Mus musculus Cmas, N-acylneuraminate cytidylyltransferase (entries 1 to 187 of 374)

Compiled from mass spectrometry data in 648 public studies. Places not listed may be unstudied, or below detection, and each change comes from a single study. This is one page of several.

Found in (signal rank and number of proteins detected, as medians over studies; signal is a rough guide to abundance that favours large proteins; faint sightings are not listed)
* forebrain excitatory neurons: #120 of 4700 (1 study)
* γδT17 cells: #220 of 6100 (1 study)
* intestinal epithelial cells: #240 of 7300 (1 study)
* submandibular gland: #190 of 3900 (1 study)
* sublingual gland: #210 of 3900 (1 study)
* Paneth cells: #260 of 4600 (1 study)
* Paneth cells (Mus musculus with Salmonella enterica): #260 of 4600 (1 study)
* colon epithelium (Mus musculus with Citrobacter rodentium): #310 of 6300 (1 study)
* distal colon: #480 of 6000 (1 study)
* proximal colon: #500 of 5900 (1 study)
* colon epithelial cells: #450 of 4700 (5 studies, 280 to 2800)
* large intestine: #570 of 7300 (1 study)
* inhibitory forebrain neurons: #430 of 3800 (1 study)
* N9 microglia: #620 of 6300 (1 study)
* pancreatic islets: #600 of 5700 (6 studies, 380 to 1100)
* naive CD8+ T cells: #540 of 4700 (2 studies, 510 to 580)
* neural retina: #650 of 6200 (2 studies, 520 to 770)
* midbrain: #600 of 5100 (1 study)
* spinal cord stem cell cultures: #630 of 4900 (1 study)
* hepatoma cells: #870 of 8600 (1 study)
* dorsal root ganglion: #840 of 7900 (3 studies, 800 to 840)
* peritoneal macrophages: #780 of 6800 (1 study)
* primary neurons: #930 of 9200 (1 study)
* cultured microglia: #820 of 7000 (1 study)
* CD4+ T cells: #770 of 6100 (9 studies, middle half 670 to 1500)
* natural killer cells: #680 of 4600 (1 study)
* colon enterocytes: #390 of 1500 (1 study)
* small intestine epithelium: #650 of 4200 (2 studies, 510 to 800)
* oocytes: #530 of 2800 (6 studies, 350 to 1200)
* germinal vesicle oocytes: #630 of 3800 (2 studies, 520 to 740)
* hippocampal neurons: #880 of 7300 (2 studies, 540 to 1200)
* B16 cells: #770 of 5600 (1 study)
* thalamus: #980 of 8800 (1 study)
* IMG microglial cells: #940 of 7700 (2 studies, 840 to 1000)
* T cells: #760 of 5100 (4 studies, 600 to 1300)
* naive CD4+ T cells: #640 of 3500 (4 studies, 500 to 1400)
* gastric epithelial cells: #750 of 4400 (1 study)
* colon (Mus musculus with Citrobacter rodentium): #790 of 4700 (1 study)
* primary myoblasts: #910 of 6000 (1 study)
* intestinal crypts: #730 of 3800 (2 studies, 710 to 750)
* small intestine: #920 of 6000 (2 studies, 860 to 990)
* liver sinusoidal endothelial cells: #980 of 6500 (1 study)
* colon secretory progenitor cells: #410 of 1100 (1 study)
* ML-1 cells: #1100 of 7000 (1 study)
* colon absorptive progenitor cells: #530 of 1600 (1 study)
* retina: #730 of 3000 (16 studies, middle half 660 to 800)
* colon: #790 of 3300 (12 studies, middle half 580 to 1100)
* ventral tegmental area: #780 of 3200 (1 study)
* cortical neurons (Mus musculus with West Nile virus): #980 of 4800 (1 study)
* jejunum: #1000 of 5400 (3 studies, 930 to 2600)
* colon tuft cells: #410 of 830 (1 study)
* pancreas: #1200 of 7400 (2 studies, 1200 to 1300)
* NSC-34 cells: #1100 of 6300 (1 study)
* colon crypt stem cells: #580 of 1600 (1 study)
* microglia: #1100 of 5600 (10 studies, middle half 510 to 1300)
* peritoneal exudate cells: #1000 of 4700 (1 study)
* full-grown oocytes: #840 of 3200 (2 studies, 810 to 870)
* embryo head: #1300 of 7400 (1 study)
* cecum: #970 of 4200 (1 study)
* cultured hippocampal neurons: #1000 of 4400 (1 study)
* cytotoxic T cells: #1200 of 6600 (5 studies, 800 to 1800)
* cortical neurons: #1100 of 4900 (9 studies, middle half 800 to 1400)
* prefrontal cortex: #1200 of 5600 (4 studies, 840 to 1600)
* MII oocytes: #750 of 2300 (1 study)
* cancer-associated fibroblasts: #1200 of 5500 (1 study)
* ileum: #980 of 3800 (2 studies, 960 to 1000)
* alveolar type 2 cells: #970 of 3700 (1 study)
* suprachiasmatic nucleus: #640 of 1500 (1 study)
* hepatocytes: #1000 of 3900 (5 studies, 640 to 2500)
* splenic CD4+ T cells: #680 of 1700 (1 study)
* thoracic aorta: #1500 of 7900 (1 study)
* colonic mucus: #670 of 1500 (1 study)
* mini-oocytes: #1300 of 6000 (1 study)
* liver endothelial cells: #1100 of 4100 (1 study)
* glomerular endothelial cells: #1100 of 4000 (1 study)
* brainstem: #1200 of 5000 (2 studies, 1000 to 1400)
* reticulocytes: #790 of 2000 (1 study)
* ovary: #1500 of 6900 (2 studies, 460 to 2500)
* Hoxb8-derived macrophages: #1200 of 4300 (1 study)
* osteoclasts: #1000 of 3400 (1 study)
* intestine: #1400 of 6000 (4 studies, 1100 to 2500)
* intestinal organoids: #1200 of 4600 (3 studies, 870 to 1300)
* spleen B cells: #1400 of 5900 (2 studies, 1200 to 1500)
* lung tumor: #1300 of 5000 (2 studies, 860 to 1700)
* neuroblastoma tumor: #1700 of 8200 (2 studies, 1400 to 2000)
* lymph node T cells: #1500 of 7000 (1 study)
* CD8+ T cells: #1500 of 6500 (14 studies, middle half 1200 to 2000)
* hypothalamus: #1200 of 3900 (9 studies, middle half 1100 to 1500)
* cortical astrocytes: #1500 of 6500 (1 study)
* nucleus pulposus: #1200 of 4300 (1 study)
* spinal cord macrophages: #1700 of 8400 (1 study)
* preosteoclasts: #1400 of 5600 (1 study)
* cerebral cortex: #1300 of 4500 (15 studies, middle half 1000 to 1600)
* liver: #1300 of 4800 (85 studies, middle half 1200 to 1600)
* frontal cortex: #1400 of 5400 (2 studies, 950 to 1900)
* mast cells: #1600 of 6600 (1 study)
* brain: #1300 of 4400 (42 studies, middle half 1100 to 1600)
* marginal zone B cells: #1400 of 4900 (1 study)
* splenic marginal zone B cells: #1400 of 4900 (1 study)
* macrophages: #1500 of 5500 (2 studies, 1400 to 1600)
* kidney glomerulus: #1900 of 8800 (1 study)
* preMegE bone marrow progenitors: #1300 of 4200 (1 study)
* B cells: #1600 of 6000 (3 studies, 1400 to 3300)
* muscle stem cells: #1500 of 5900 (2 studies, 1400 to 1600)
* olfactory bulb: #1200 of 3600 (3 studies, 910 to 1400)
* reprogrammed hepatocytes: #1200 of 3800 (1 study)
* cerebellum: #1400 of 4500 (10 studies, middle half 1100 to 1700)
* rod photoreceptors: #660 of 1100 (1 study)
* bone marrow-derived macrophages: #1600 of 6100 (9 studies, middle half 1300 to 2000)
* lung fibroblasts: #1700 of 7100 (1 study)
* peritoneal mast cells: #1400 of 4700 (1 study)
* bone marrow neutrophils: #1300 of 4000 (3 studies, 1200 to 1700)
* J774A.1 cells: #1600 of 5900 (1 study)
* cortical cultures (Mus musculus with Human alphaherpesvirus 1): #1400 of 4100 (1 study)
* prostate: #1200 of 3100 (2 studies, 1100 to 1300)
* stomach: #1900 of 7700 (3 studies, 960 to 2200)
* cardiomyocytes: #1600 of 5800 (2 studies, 1600 to 1700)
* dentate gyrus granule cell layer: #1300 of 3700 (1 study)
* BV-2 cells: #1700 of 6000 (5 studies, 680 to 3800)
* cortical GFP-negative cells: #1400 of 3900 (2 studies, 940 to 1800)
* activated splenocytes: #1500 of 5000 (1 study)
* spleen: #1800 of 7000 (10 studies, middle half 1400 to 2200)
* leukemia stem cells: #1700 of 6100 (2 studies, 1300 to 2100)
* blood myeloid cells: #1700 of 6000 (1 study)
* LLC cells: #1600 of 5500 (1 study)
* blood basophils: #1300 of 3700 (1 study)
* alveolar macrophages: #1400 of 4000 (1 study)
* E0771 cells: #1700 of 6000 (1 study)
* splenic red pulp macrophages: #1800 of 6400 (1 study)
* thymus: #2000 of 7900 (2 studies, 1700 to 2200)
* lung neutrophils: #1400 of 4000 (2 studies)
* B16-F10 cells: #1900 of 7400 (1 study)
* testis: #1800 of 6600 (6 studies, 1200 to 3800)
* nucleus accumbens: #960 of 1900 (3 studies, 720 to 1300)
* subcutaneous adipose tissue: #1700 of 6200 (2 studies, 1700 to 1800)
* KPK cells: #1300 of 3700 (1 study)
* cortex: #1700 of 5400 (2 studies, 1600 to 1800)
* forebrain: #2000 of 7600 (1 study)
* preCFU-E bone marrow progenitors: #1500 of 4400 (1 study)
* hippocampus: #1500 of 4300 (41 studies, middle half 1300 to 1800)
* RAW264.7 cells: #1600 of 5100 (4 studies, 1200 to 2000)
* iKras PDAC cells: #1600 of 5100 (1 study)
* cortical cultures: #1500 of 4200 (1 study)
* hippocampal CA pyramidal cell layer: #1400 of 3800 (1 study)
* glomeruli: #2300 of 9700 (1 study)
* tenocytes: #1900 of 6200 (1 study)
* lineage-negative bone marrow cells: #1500 of 4000 (1 study)
* KP-1 cells: #1400 of 3600 (1 study)
* T-cell blasts: #1500 of 4100 (1 study)
* 1-cell embryo: #1200 of 2500 (1 study)
* Ba/F3 cells: #1700 of 4900 (3 studies, 1400 to 3100)
* striatum: #1800 of 5400 (8 studies, middle half 790 to 2100)
* Th2 cells: #2000 of 7200 (2 studies, 1100 to 2900)
* right atrium: #1800 of 5500 (2 studies, 1700 to 1800)
* kidney: #1800 of 5700 (19 studies, middle half 1500 to 2100)
* corpus callosum: #1700 of 5100 (2 studies, 1700 to 1800)
* immortalized bone marrow-derived macrophages: #1600 of 4400 (5 studies, 640 to 2000)
* dentate gyrus: #1700 of 4700 (1 study)
* synovial fluid cells: #1400 of 3100 (1 study)
* bone marrow inflammatory monocytes: #2100 of 6700 (1 study)
* medial forebrain bundle: #980 of 1500 (1 study)
* spinal cord neural stem cells: #1900 of 5400 (1 study)
* kidney tubules: #2000 of 6100 (2 studies, 1900 to 2100)
* visceral adipose tissue: #2100 of 6300 (2 studies, 1900 to 2200)
* kidney medullary cells: #1700 of 4200 (1 study)
* Hepa 1-6 cells: #2100 of 6100 (2 studies, 1800 to 2300)
* EpH4 cells: #1100 of 1800 (1 study)
* left atrium: #1900 of 5300 (2 studies, 1800 to 2000)
* dorsal root ganglion macrophages: #1100 of 1900 (1 study)
* lung: #2000 of 5800 (15 studies, middle half 1700 to 2200)
* extensor digitorum longus muscle: #1500 of 3400 (2 studies, 1100 to 2000)
* bone marrow: #2100 of 6200 (3 studies, 1300 to 2200)
* glomerulus: #1900 of 5100 (4 studies, 1700 to 2400)
* bEnd.3 cells: #2000 of 5300 (2 studies, 1900 to 2000)
* lens fiber cells: #1300 of 2300 (1 study)
* primary hepatocytes: #1900 of 4900 (2 studies, 1200 to 2600)
* cortico-hippocampal neurons: #1700 of 3800 (1 study)
* diaphragm: #2100 of 6100 (1 study)
* neural progenitor cells: #1800 of 4600 (2 studies, 1300 to 2400)
* spleen T cells: #1600 of 3300 (1 study)
* blood progenitor cells: #2500 of 8300 (1 study)
* bone marrow-derived dendritic cells: #1600 of 3200 (1 study)
* Th17 cells: #1900 of 4600 (2 studies, 1100 to 2700)
* tendon: #1700 of 3600 (1 study)
* RAW264.7 cells (Mus musculus with Streptococcus suis): #1500 of 2800 (1 study)
* MutuDC cells: #2200 of 6400 (1 study)
* podocytes: #2100 of 5500 (2 studies, 2000 to 2100)